Title: EP(2)2054 (RNA helicase) in Drosophila melanogaster

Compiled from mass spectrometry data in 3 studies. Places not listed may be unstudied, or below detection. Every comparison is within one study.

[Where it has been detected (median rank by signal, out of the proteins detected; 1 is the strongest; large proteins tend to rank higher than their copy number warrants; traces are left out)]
- prepupa — no. 4500 of 6900 (1 study)

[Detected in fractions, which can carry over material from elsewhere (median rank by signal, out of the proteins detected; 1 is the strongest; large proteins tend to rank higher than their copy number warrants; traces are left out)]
- S2 cells, lipid droplets — no. 280 of 4100 (1 study)

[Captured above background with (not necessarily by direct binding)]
- detour:GFP pull-down vs GFP alone — anti-GFP pull-downs from Drosophila S2 cells vs anti-GFP pull-downs from Drosophila S2 cells expressing GFP — 9.2-fold (n=3)